## Protein abundance in Histoplasma capsulatum G186AR yeast cells grown with zinc for 24 hours

Histoplasma capsulatum is a dimorphic fungus that causes histoplasmosis and grows as a yeast inside host macrophages. Yeast cells of strain G186AR were cultured for 24 hours in medium supplemented with 20 µM zinc sulfate, a zinc-replete control condition for studying how the fungus copes with zinc limitation. Whole-cell protein extracts were measured by label-free data-independent mass spectrometry with a spiked standard for absolute quantification.

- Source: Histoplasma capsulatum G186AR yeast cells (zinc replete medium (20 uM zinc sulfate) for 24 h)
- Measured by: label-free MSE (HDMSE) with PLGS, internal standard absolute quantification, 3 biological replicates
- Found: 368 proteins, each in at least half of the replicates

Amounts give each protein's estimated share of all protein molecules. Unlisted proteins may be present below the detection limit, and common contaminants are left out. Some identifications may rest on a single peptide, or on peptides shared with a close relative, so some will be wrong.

- hsp70-like protein 654 aa (HCGB_7920) | 2.5%
- thiol-specific antioxidant 223 aa (HCGB_3960) | 2.2%
- peptidylprolyl isomerase 253 aa (HCGB_409) | 2.2%
- catalase isozyme P 504 aa (HCGB_7136) | 2.1%
- enolase 439 aa (HCGB_56) | 1.9%
- malate dehydrogenase 341 aa (HCGB_1167) | 1.9%
- glyceraldehyde-3-phosphate dehydrogenase 338 aa (HCGB_5811) | 1.8%
- hsp60-like protein 591 aa (HCGB_8832) | 1.6%
- ATP synthase subunit beta 523 aa (HCGB_8844) | 1.5%
- disulfidisomerase 541 aa (HCGB_825) | 1.4%
- fructose 1_6-biphosphate aldolase 361 aa (HCGB_6745) | 1.3%
- cobalamin-independent methionine synthase MetH/D 775 aa (HCGB_2371) | 1.3%
- heat shock protein SSC1 676 aa (HCGB_8743) | 1.2%
- nucleoside diphosphate kinase 153 aa (HCGB_6515) | 1.1%
- mannitol-1-phosphate dehydrogenase 389 aa (HCGB_8109) | 1.1%
- cytochrome c peroxidase 375 aa (HCGB_4264) | 1%
- peptidyl-prolyl cis-trans isomerase D 683 aa (HCGB_8524) | 0.94%
- ATP synthase alpha subunit 555 aa (HCGB_1891) | 0.94%
- ubiquitin 306 aa (HCGB_4110) | 0.82%
- glucose-6-phosphate isomerase 554 aa (HCGB_8720) | 0.79%
- NADP-specific glutamate dehydrogenase 461 aa (HCGB_2281) | 0.76%
- malate dehydrogenase 332 aa (HCGB_8888) | 0.76%
- nicotinate-nucleotide pyrophosphorylase 313 aa (HCGB_3127) | 0.75%
- ketol-acid reductoisomerase 411 aa (HCGB_8592) | 0.74%
- conserved hypothetical protein 226 aa (HCGB_2279) | 0.73%
- polyubiquitin 534 aa (HCGB_6199) | 0.71%
- methylcitrate synthase 471 aa (HCGB_2868) | 0.7%
- heat shock protein 252 aa (HCGB_9132) | 0.69%
- hsp88-like protein 665 aa (HCGB_4755) | 0.69%
- conserved hypothetical protein 579 aa (HCGB_2464) | 0.67%
- aconitase 779 aa (HCGB_2682) | 0.66%
- dihydrolipoamide dehydrogenase 516 aa (HCGB_8516) | 0.65%
- inositol-3-phosphate synthase 533 aa (HCGB_4384) | 0.65%
- phosphoglycerate kinase 419 aa (HCGB_3241) | 0.64%
- phosphoenolpyruvate carboxykinase AcuF 662 aa (HCGB_3071) | 0.64%
- transketolase TktA 686 aa (HCGB_2974) | 0.62%
- S-adenosylmethionine synthetase 391 aa (HCGB_3204) | 0.62%
- conserved hypothetical protein 602 aa (HCGB_4085) | 0.58%
- conserved hypothetical protein 107 aa (HCGB_8116) | 0.58%
- HAD-superfamily hydrolase 245 aa (HCGB_5515) | 0.58%
- aspartate aminotransferase 430 aa (HCGB_4093) | 0.56%
- fumarate hydratase 568 aa (HCGB_5601) | 0.52%
- 3-ketoacyl-coA thiolase peroxisomal A 418 aa (HCGB_3447) | 0.52%
- dienelactone hydrolase 252 aa (HCGB_2940) | 0.5%
- TCTP family protein 184 aa (HCGB_1238) | 0.47%
- enoyl-CoA hydratase/isomerase 294 aa (HCGB_7140) | 0.46%
- triosephosphate isomerase 232 aa (HCGB_1599) | 0.45%
- short-chain dehydrogenase 242 aa (HCGB_2891) | 0.45%
- dihydrolipoamide S-acetyltransferase 491 aa (HCGB_1169) | 0.45%
- conserved hypothetical protein 343 aa (HCGB_1998) | 0.44%
- pyridoxine biosynthesis protein pyroA 321 aa (HCGB_2092) | 0.44%
- alcohol dehydrogenase 354 aa (HCGB_5406) | 0.43%
- 2-methylcitrate dehydratase 558 aa (HCGB_2862) | 0.43%
- NADP-dependent glycerol dehydrogenase 331 aa (HCGB_4373) | 0.43%
- fumarate reductase flavoprotein subunit 632 aa (HCGB_5770) | 0.43%
- inorganic pyrophosphatase 296 aa (HCGB_142) | 0.42%
- allergen Asp F3 167 aa (HCGB_5629) | 0.42%
- methylmalonate-semialdehyde dehydrogenase 587 aa (HCGB_4154) | 0.42%
- bifunctional purine biosynthesis protein ADE16 596 aa (HCGB_104) | 0.4%
- spermidine synthase 293 aa (HCGB_2975) | 0.38%
- G-protein comlpex beta subunit CpcB 935 aa (HCGB_4189) | 0.38%
- 40S ribosomal protein S0 297 aa (HCGB_3797) | 0.37%
- 4-hydroxyphenylpyruvate dioxygenase 429 aa (HCGB_3478) | 0.37%
- heat shock protein 1483 aa (HCGB_604) | 0.36%
- alanine-glyoxylate aminotransferase 479 aa (HCGB_4024) | 0.36%
- pyruvate carboxylase 1199 aa (HCGB_107) | 0.36%
- conserved hypothetical protein 166 aa (HCGB_6722) | 0.35%
- conserved hypothetical protein 126 aa (HCGB_305) | 0.35%
- aspartyl aminopeptidase 513 aa (HCGB_153) | 0.35%
- acetyl-CoA acetyltransferase 438 aa (HCGB_7982) | 0.35%
- cytosolic non-specific dipeptidase 569 aa (HCGB_8487) | 0.35%
- glycine cleavage system H protein 181 aa (HCGB_3171) | 0.35%
- nuclear transport factor 2 124 aa (HCGB_6884) | 0.34%
- electron transfer flavoprotein alpha-subunit 349 aa (HCGB_1044) | 0.34%
- copper-zinc superoxide dismutase 155 aa (HCGB_6622) | 0.34%
- farnesyl-pyrophosphate synthetase 348 aa (HCGB_6384) | 0.33%
- ran-specific GTPase-activating protein 262 aa (HCGB_1701) | 0.33%
- conserved hypothetical protein 885 aa (HCGB_6738) | 0.33%
- saccharopine dehydrogenase 451 aa (HCGB_3425) | 0.33%
- dnaK-type molecular chaperone bipA-Aspergillus niger 677 aa (HCGB_5946) | 0.32%
- GTP-binding nuclear protein GSP1/Ran 214 aa (HCGB_2768) | 0.32%
- cytochrome c 183 aa (HCGB_6107) | 0.32%
- hypothetical protein 111 aa (HCGB_2411) | 0.32%
- phenazine biosynthesis PhzC/PhzF protein 333 aa (HCGB_8268) | 0.32%
- phosphoglucomutase 557 aa (HCGB_6729) | 0.32%
- hypothetical protein 149 aa (HCGB_8443) | 0.31%
- acetylornithine aminotransferase 1110 aa (HCGB_992) | 0.31%
- 2-oxoglutarate dehydrogenase 1059 aa (HCGB_3384) | 0.31%
- aminopeptidase 1081 aa (HCGB_4249) | 0.31%
- branched-chain amino acid aminotransferase 414 aa (HCGB_2230) | 0.31%
- anthranilate synthase component I 519 aa (HCGB_2722) | 0.3%
- isochorismatase domain-containing protein 215 aa (HCGB_4524) | 0.3%
- aspartic endopeptidase Pep2 399 aa (HCGB_6776) | 0.3%
- RNP domain-containing protein 337 aa (HCGB_1992) | 0.28%
- fructose-1_6-bisphosphatase 360 aa (HCGB_5769) | 0.28%
- fumarylacetoacetase 430 aa (HCGB_1217) | 0.28%
- cell cycle regulator p21 protein 204 aa (HCGB_6262) | 0.27%
- 60S acidic ribosomal protein P2 192 aa (HCGB_1773) | 0.27%
- peptidyl-prolyl cis-trans isomerase B 209 aa (HCGB_92) | 0.27%
- conserved hypothetical protein 575 aa (HCGB_395) | 0.27%
- carnitine acetyl transferase 642 aa (HCGB_986) | 0.26%
- cleavage and polyadenylation specific factor 5 301 aa (HCGB_6329) | 0.26%
- arginase argA-Aspergillus niger 333 aa (HCGB_6774) | 0.26%
- conserved hypothetical protein 162 aa (HCGB_7616) | 0.26%
- mitochondrial processing peptidase subunit 480 aa (HCGB_1427) | 0.25%
- cytochrome b2 514 aa (HCGB_8458) | 0.25%
- catalase B 729 aa (HCGB_8399) | 0.25%
- aldehyde dehydrogenase 497 aa (HCGB_6243) | 0.25%
- acetolactate synthase 604 aa (HCGB_6184) | 0.25%
- succinate dehydrogenase 648 aa (HCGB_6673) | 0.25%
- serine hydroxymethyltransferase 472 aa (HCGB_2547) | 0.24%
- aminopeptidase 878 aa (HCGB_8854) | 0.24%
- conserved hypothetical protein 574 aa (HCGB_9145) | 0.24%
- xaa-pro aminopeptidase 618 aa (HCGB_2090) | 0.24%
- homoserine dehydrogenase 371 aa (HCGB_6752) | 0.24%
- translation elongation factor eEF-1 alpha 461 aa (HCGB_6718) | 0.24%
- predicted protein 141 aa (HCGB_7851) | 0.24%
- 2_3-bisphosphoglycerate-independent phosphoglycerate mutase 522 aa (HCGB_2545) | 0.24%
- conserved hypothetical protein 145 aa (HCGB_2433) | 0.23%
- small glutamine-rich tetratricopeptide repeat-containing protein 362 aa (HCGB_3298) | 0.23%
- 3 family protein 327 aa (HCGB_52) | 0.23%
- formamidase 475 aa (HCGB_8521) | 0.23%
- S-methyl-5-thioadenosine phosphorylase 314 aa (HCGB_5904) | 0.23%
- Y20 protein 204 aa (HCGB_636) | 0.23%
- isocitrate lyase 538 aa (HCGB_4000) | 0.23%
- thioredoxin reductase 698 aa (HCGB_4171) | 0.22%
- aspartate aminotransferase 431 aa (HCGB_946) | 0.22%
- adenosylhomocysteinase 451 aa (HCGB_3253) | 0.22%
- glycine dehydrogenase 1054 aa (HCGB_8410) | 0.22%
- proteasome component PRE6 283 aa (HCGB_6346) | 0.22%
- dihydrolipoamide succinyltransferase 466 aa (HCGB_8471) | 0.22%
- immunoreactive protein 214 aa (HCGB_7370) | 0.22%
- nucleotide excision repair protein RAD23 387 aa (HCGB_2023) | 0.21%
- conserved hypothetical protein 140 aa (HCGB_2062) | 0.21%
- 50S ribosomal protein L12 195 aa (HCGB_7860) | 0.21%
- proteasome component PUP3 193 aa (HCGB_68) | 0.21%
- FAD binding domain-containing protein 649 aa (HCGB_9169) | 0.21%
- conserved hypothetical protein 212 aa (HCGB_4778) | 0.21%
- glycyl-tRNA synthetase 657 aa (HCGB_2121) | 0.21%
- 6-phosphogluconate dehydrogenase 464 aa (HCGB_6043) | 0.21%
- phenylalanyl-tRNA synthetase subunit beta cytoplasmic 522 aa (HCGB_427) | 0.21%
- predicted protein 177 aa (HCGB_1555) | 0.2%
- 60S ribosomal protein L5 606 aa (HCGB_5566) | 0.2%
- conserved hypothetical protein 592 aa (HCGB_3569) | 0.2%
- coronin-like protein crn1 558 aa (HCGB_1203) | 0.2%
- succinyl-CoA:3-ketoacid-coenzyme A transferase 516 aa (HCGB_2631) | 0.2%
- proteasome component 257 aa (HCGB_5872) | 0.19%
- nitroreductase 223 aa (HCGB_7852) | 0.19%
- RPEL repeat protein 140 aa (HCGB_7322) | 0.19%
- CORD and CS domain-containing protein 336 aa (HCGB_3645) | 0.19%
- 40S ribosomal protein S3 272 aa (HCGB_6961) | 0.19%
- cell division control protein 752 aa (HCGB_1527) | 0.19%
- alanyl-tRNA synthetase 1030 aa (HCGB_3698) | 0.19%
- amidohydrolase 298 aa (HCGB_2761) | 0.19%
- alanine transaminase 506 aa (HCGB_3074) | 0.18%
- DNA damage checkpoint protein rad24 269 aa (HCGB_457) | 0.18%
- glucokinase glkA-Aspergillus niger 501 aa (HCGB_5633) | 0.18%
- leukotriene A4 hydrolase 701 aa (HCGB_4674) | 0.18%
- peptidase 438 aa (HCGB_59) | 0.18%
- proteasome subunit alpha 255 aa (HCGB_6793) | 0.18%
- delta-1-pyrroline-5-carboxylate dehydrogenase PrnC 586 aa (HCGB_6236) | 0.18%
- proteasome component C5 267 aa (HCGB_9127) | 0.18%
- proteasome subunit alpha 334 aa (HCGB_1137) | 0.18%
- phenylalanyl-tRNA synthetase subunit beta 601 aa (HCGB_6962) | 0.17%
- C-1-tetrahydrofolate synthase 979 aa (HCGB_259) | 0.17%
- adenosine kinase 351 aa (HCGB_5436) | 0.17%
- thioredoxin 122 aa (HCGB_4855) | 0.17%
- conserved hypothetical protein 336 aa (HCGB_5072) | 0.17%
- ATP synthase subunit gamma 299 aa (HCGB_700) | 0.17%
- succinate dehydrogenase iron-sulfur protein 284 aa (HCGB_5715) | 0.17%
- retinal dehydrogenase 537 aa (HCGB_3956) | 0.16%
- peptidyl-prolyl cis-trans isomerase ssp-1 189 aa (HCGB_4567) | 0.16%
- glutathione reductase 476 aa (HCGB_1313) | 0.16%
- hydroxymethylglutaryl-CoA synthase 476 aa (HCGB_6726) | 0.16%
- mitochondrial grpe 253 aa (HCGB_955) | 0.16%
- nuclear movement protein 199 aa (HCGB_3985) | 0.16%
- anthranilate synthase multifunctional enzyme 771 aa (HCGB_4720) | 0.16%
- FK506-binding protein 182 aa (HCGB_7298) | 0.16%
- metallopeptidase MepB 720 aa (HCGB_4323) | 0.16%
- cysteine synthase 249 aa (HCGB_6360) | 0.16%
- glutathione-dependent formaldehyde dehydrogenase 376 aa (HCGB_4383) | 0.15%
- conserved hypothetical protein 182 aa (HCGB_2109) | 0.15%
- deubiquitination-protection protein dph1 474 aa (HCGB_2783) | 0.15%
- carbamoyl-phosphate synthase 1183 aa (HCGB_1770) | 0.15%
- mitochondrial iron uptake protein 229 aa (HCGB_4088) | 0.15%
- threonine synthase 537 aa (HCGB_4766) | 0.15%
- glutamine synthetase 345 aa (HCGB_4183) | 0.15%
- hypothetical protein 138 aa (HCGB_2712) | 0.15%
- gamma-glutamyl phosphate reductase 456 aa (HCGB_4687) | 0.15%
- ATP-citrate-lyase 487 aa (HCGB_5841) | 0.15%
- diphosphomevalonate decarboxylase 407 aa (HCGB_2341) | 0.15%
- ubiquitin-activating enzyme 1132 aa (HCGB_5009) | 0.14%
- phospho-2-dehydro-3-deoxyheptonate aldolase 375 aa (HCGB_5724) | 0.14%
- actin 376 aa (HCGB_8711) | 0.14%
- ATP synthase subunit delta 103 aa (HCGB_676) | 0.14%
- UDP-galactopyranose mutase 534 aa (HCGB_3936) | 0.14%
- ornithine aminotransferase 459 aa (HCGB_8168) | 0.14%
- arginyl-tRNA synthetase 1043 aa (HCGB_1062) | 0.14%
- ATP-citrate synthase subunit 1 749 aa (HCGB_5842) | 0.13%
- aromatic-L-amino acid decarboxylase 540 aa (HCGB_8405) | 0.13%
- MYG1 protein 372 aa (HCGB_5336) | 0.13%
- transaldolase 323 aa (HCGB_6620) | 0.13%
- 2-nitropropane dioxygenase 356 aa (HCGB_8724) | 0.13%
- elongation factor 2 844 aa (HCGB_6164) | 0.13%
- ribose 5-phosphate isomerase A 275 aa (HCGB_5846) | 0.13%
- phospho-2-dehydro-3-deoxyheptonate aldolase 482 aa (HCGB_9209) | 0.13%
- cytochrome c oxidase polypeptide VI 176 aa (HCGB_6418) | 0.13%
- pyruvate dehydrogenase 378 aa (HCGB_8382) | 0.12%
- proteasome component C11 806 aa (HCGB_78) | 0.12%
- methylcrotonoyl-CoA carboxylase subunit beta 576 aa (HCGB_8904) | 0.12%
- acetyl-coa acetyltransferase 242 aa (HCGB_4794) | 0.12%
- serine proteinase 496 aa (HCGB_6618) | 0.12%
- aldo-keto reductase 281 aa (HCGB_506) | 0.12%
- HCGB_669 | 0.12%
- phosphoribosyl-aminoimidazole-succinocarboxamide synthase 304 aa (HCGB_5270) | 0.12%
- conserved hypothetical protein 121 aa (HCGB_4606) | 0.11%
- argininosuccinate synthetase 417 aa (HCGB_3907) | 0.11%
- proteasome component 217 aa (HCGB_7647) | 0.11%
- phosphoribosylformylglycinamidine synthase 1363 aa (HCGB_6421) | 0.11%
- glutathione S-transferase 397 aa (HCGB_5010) | 0.11%
- adenylosuccinate synthetase AdB 423 aa (HCGB_3848) | 0.11%
- proteasome component C1 314 aa (HCGB_9113) | 0.11%
- predicted protein 108 aa (HCGB_6890) | 0.11%
- glutaminyl-tRNA synthetase 651 aa (HCGB_8668) | 0.11%
- conserved hypothetical protein 321 aa (HCGB_155) | 0.11%
- phosphomannose isomerase 463 aa (HCGB_5577) | 0.11%
- UDP-N-acetylglucosamine pyrophosphorylase 516 aa (HCGB_326) | 0.11%
- suaprga1 499 aa (HCGB_8498) | 0.11%
- eukaryotic translation initiation factor 5A-2 162 aa (HCGB_6201) | 0.11%
- aminotransferase class I and II 462 aa (HCGB_3458) | 0.11%
- electron transfer flavoprotein beta-subunit 262 aa (HCGB_2008) | 0.1%
- cofilin 132 aa (HCGB_8833) | 0.1%
- hypothetical protein 132 aa (HCGB_7635) | 0.1%
- conserved hypothetical protein 183 aa (HCGB_4098) | 0.1%
- heat shock protein SSB1 614 aa (HCGB_4781) | 0.1%
- isoleucyl-tRNA synthetase_cytoplasmic 1081 aa (HCGB_3896) | 0.1%
- cystathionine-gamma-lyase 426 aa (HCGB_1782) | 0.1%
- predicted protein 126 aa (HCGB_6066) | 0.1%
- 40S ribosomal protein S5A 215 aa (HCGB_1506) | 0.097%
- peptide methionine sulfoxide reductase msrA 196 aa (HCGB_479) | 0.097%
- BAR domain-containing protein 307 aa (HCGB_4305) | 0.097%
- aspartyl aminopeptidase 514 aa (HCGB_6582) | 0.096%
- valyl-tRNA synthetase 1052 aa (HCGB_1843) | 0.096%
- predicted protein 181 aa (HCGB_9208) | 0.095%
- polyadenylate-binding protein 785 aa (HCGB_6205) | 0.094%
- nucleic acid-binding protein 326 aa (HCGB_1885) | 0.094%
- NADH-ubiquinone oxidoreductase 767 aa (HCGB_8860) | 0.092%
- calmodulin 150 aa (HCGB_7827) | 0.092%
- seryl-tRNA synthetase 490 aa (HCGB_2184) | 0.089%
- dihydroxy-acid dehydratase 612 aa (HCGB_1190) | 0.089%
- chorismate synthase 408 aa (HCGB_2395) | 0.089%
- conserved hypothetical protein 235 aa (HCGB_3391) | 0.088%
- conserved hypothetical protein 150 aa (HCGB_1124) | 0.087%
- conserved hypothetical protein 230 aa (HCGB_1700) | 0.085%
- oxidoreductase 272 aa (HCGB_4866) | 0.085%
- carboxypeptidase 545 aa (HCGB_8038) | 0.084%
- 60S ribosomal protein L11 189 aa (HCGB_689) | 0.084%
- ADP-ribosylation factor 846 aa (HCGB_3659) | 0.084%
- oxidoreductase 544 aa (HCGB_8763) | 0.082%
- homocitrate synthase 460 aa (HCGB_4099) | 0.082%
- nicotinate phosphoribosyltransferase 492 aa (HCGB_7315) | 0.082%
- conserved hypothetical protein 494 aa (HCGB_7837) | 0.081%
- ATP phosphoribosyltransferase 303 aa (HCGB_7636) | 0.081%
- PENR2 protein 305 aa (HCGB_2088) | 0.081%
- trans-2-enoyl-CoA reductase 409 aa (HCGB_8379) | 0.08%
- nuclear polyadenylated RNA-binding protein NAB2 551 aa (HCGB_6092) | 0.078%
- aspartate aminotransferase 332 aa (HCGB_8053) | 0.077%
- glyoxylate reductase 342 aa (HCGB_3370) | 0.077%
- proteasome component PUP2 246 aa (HCGB_4293) | 0.077%
- conserved hypothetical protein 434 aa (HCGB_8223) | 0.076%
- inosine-5'-monophosphate dehydrogenase 550 aa (HCGB_423) | 0.075%
- cyclin-dependent protein kinase regulatory subunit 114 aa (HCGB_4779) | 0.075%
- malate synthase 540 aa (HCGB_2874) | 0.074%
- phosphoserine aminotransferase 447 aa (HCGB_9180) | 0.074%
- conserved hypothetical protein 826 aa (HCGB_3710) | 0.071%
- prefoldin subunit 138 aa (HCGB_3816) | 0.07%
- 40S ribosomal protein S7E 202 aa (HCGB_7359) | 0.069%
- polysaccharide deacetylase 313 aa (HCGB_9172) | 0.069%
- actin interacting protein 552 aa (HCGB_6348) | 0.067%
- rhodanese domain-containing protein 256 aa (HCGB_6194) | 0.065%
- RING-6 finger domain-containing protein 463 aa (HCGB_525) | 0.064%
- molybdopterin binding domain-containing protein 323 aa (HCGB_4868) | 0.064%
- pyruvate kinase 354 aa (HCGB_8241) | 0.064%
- conserved hypothetical protein 991 aa (HCGB_6720) | 0.063%
- proteasome subunit alpha 266 aa (HCGB_8706) | 0.063%
- prolyl peptidase 449 aa (HCGB_927) | 0.063%
- conserved hypothetical protein 197 aa (HCGB_8270) | 0.062%
- 3'_5'-bisphosphate nucleotidase 354 aa (HCGB_3014) | 0.061%
- intermembrane space import and assembly protein 295 aa (HCGB_1026) | 0.06%
- isocitrate lyase 601 aa (HCGB_2869) | 0.06%
- myosin 158 aa (HCGB_4321) | 0.059%
- ribokinase 412 aa (HCGB_6393) | 0.059%
- CRAL/TRIO domain-containing protein 462 aa (HCGB_6532) | 0.059%
- polymerase II polypeptide D 153 aa (HCGB_6655) | 0.058%
- translation initiation factor 4B 513 aa (HCGB_7492) | 0.058%
- dihydroorotase 356 aa (HCGB_5664) | 0.054%
- serine hydroxymethyltransferase 531 aa (HCGB_4644) | 0.054%
- succinyl-CoA ligase alpha-chain 332 aa (HCGB_5418) | 0.053%
- a-pheromone processing metallopeptidase Ste23 1159 aa (HCGB_6328) | 0.052%
- multiprotein-bridging factor 158 aa (HCGB_237) | 0.052%
- oleate-induced peroxisomal protein 131 aa (HCGB_2764) | 0.05%
- arginine biosynthesis ArgJ 474 aa (HCGB_2095) | 0.048%
- 3-isopropylmalate dehydrogenase 365 aa (HCGB_1344) | 0.047%
- xanthine phosphoribosyltransferase 205 aa (HCGB_8287) | 0.046%
- guanylate kinase 769 aa (HCGB_5318) | 0.045%
- proteasome component PRE2 284 aa (HCGB_6077) | 0.045%
- conserved hypothetical protein 314 aa (HCGB_2317) | 0.044%
- conserved hypothetical protein 419 aa (HCGB_6213) | 0.043%
- thymidylate synthase 370 aa (HCGB_7211) | 0.043%
- conserved hypothetical protein 466 aa (HCGB_3553) | 0.043%
- NADH-ubiquinone oxidoreductase 95 aa (HCGB_2880) | 0.043%
- conserved hypothetical protein 331 aa (HCGB_6518) | 0.042%
- nascent polypeptide-associated complex subunit beta 157 aa (HCGB_2919) | 0.041%
- 60S ribosomal protein L9B 193 aa (HCGB_5346) | 0.041%
- NADH-cytochrome b5 reductase 322 aa (HCGB_791) | 0.041%
- gamma-butyrobetaine dioxygenase 547 aa (HCGB_9004) | 0.04%
- N-acetyltransferase ats1 182 aa (HCGB_8449) | 0.039%
- 2Fe-2S iron-sulfur cluster binding domain-containing protein 215 aa (HCGB_6547) | 0.039%
- UDP-glucose 4-epimerase 374 aa (HCGB_4948) | 0.038%
- allantoicase 378 aa (HCGB_3929) | 0.037%
- DUF833 domain-containing protein 320 aa (HCGB_8059) | 0.037%
- pyridoxine kinase 407 aa (HCGB_668) | 0.036%
- zinc knuckle domain-containing protein 218 aa (HCGB_325) | 0.036%
- carbonic anhydrase 223 aa (HCGB_563) | 0.035%
- nuclear cap-binding protein 155 aa (HCGB_960) | 0.035%
- small nuclear ribonucleoprotein U 250 aa (HCGB_1732) | 0.034%
- galactokinase 528 aa (HCGB_6851) | 0.034%
- uracil-DNA glycosylase 893 aa (HCGB_826) | 0.034%
- branched-chain amino acid aminotransferase 379 aa (HCGB_5751) | 0.033%
- isocitrate dehydrogenase 503 aa (HCGB_260) | 0.033%
- 26S protease regulatory subunit 465 aa (HCGB_6808) | 0.032%
- argininosuccinate lyase 472 aa (HCGB_8210) | 0.032%
- 3-hydroxyisobutyrate dehydrogenase 297 aa (HCGB_5121) | 0.031%
- conserved hypothetical protein 497 aa (HCGB_7909) | 0.03%
- conserved hypothetical protein 658 aa (HCGB_8238) | 0.03%
- phytanoyl-CoA dioxygenase 340 aa (HCGB_2119) | 0.03%
- conserved hypothetical protein 210 aa (HCGB_8373) | 0.029%
- ribosomal protein S5 259 aa (HCGB_7309) | 0.029%
- predicted protein 113 aa (HCGB_6286) | 0.029%
- conserved hypothetical protein 468 aa (HCGB_8805) | 0.029%
- hypothetical protein 79 aa (HCGB_4616) | 0.028%
- epsin N-terminal homology-containing protein 542 aa (HCGB_420) | 0.028%
- lactone hydrolase 385 aa (HCGB_108) | 0.028%
- sorting nexin 3 574 aa (HCGB_4151) | 0.027%
- DlpA domain-containing protein 243 aa (HCGB_3446) | 0.026%
- ribonucleotide reductase M2 B 414 aa (HCGB_1674) | 0.026%
- translation initiation factor 3 115 aa (HCGB_5272) | 0.026%
- conserved hypothetical protein 99 aa (HCGB_3666) | 0.025%
- T-complex protein 1 subunit epsilon 549 aa (HCGB_3047) | 0.025%
- DUF1000 domain-containing protein 230 aa (HCGB_5368) | 0.024%
- HD domain-containing protein 224 aa (HCGB_4343) | 0.024%
- clathrin light chain 254 aa (HCGB_7830) | 0.023%
- saccharopine dehydrogenase 368 aa (HCGB_5238) | 0.022%
- conserved hypothetical protein 305 aa (HCGB_1032) | 0.022%
- conserved hypothetical protein 214 aa (HCGB_3448) | 0.02%
- 3-hydroxybutyryl CoA dehydrogenase 337 aa (HCGB_8273) | 0.02%
- phosphotransferase enzyme family protein 289 aa (HCGB_1739) | 0.02%
- conserved hypothetical protein 382 aa (HCGB_1688) | 0.018%
- DUF89 domain-containing protein 482 aa (HCGB_5476) | 0.017%
- glutamine synthetase 485 aa (HCGB_2892) | 0.016%
- conserved hypothetical protein 307 aa (HCGB_8259) | 0.016%
- PolyA+ RNA export protein 363 aa (HCGB_5339) | 0.014%
- phosphoribosylaminoimidazole carboxylase 576 aa (HCGB_997) | 0.013%
- 3_4-dihydroxy-2-butanone 4-phosphate synthase 236 aa (HCGB_2741) | 0.013%
- septin 462 aa (HCGB_1031) | 0.0086%
- predicted protein 105 aa (HCGB_4760) | 0.0086%
- predicted protein 151 aa (HCGB_2979) | 0.0063%
- hypothetical protein 95 aa (HCGB_770) | 0.005%

The most abundant proteins are chaperones such as Hsp70, Hsp60 and mitochondrial SSC1, together with glycolytic and TCA-cycle enzymes. Antioxidant enzymes, including a thiol-specific antioxidant, catalase P and cytochrome c peroxidase, also rank highly, consistent with the oxidative-stress defences of this intracellular pathogen.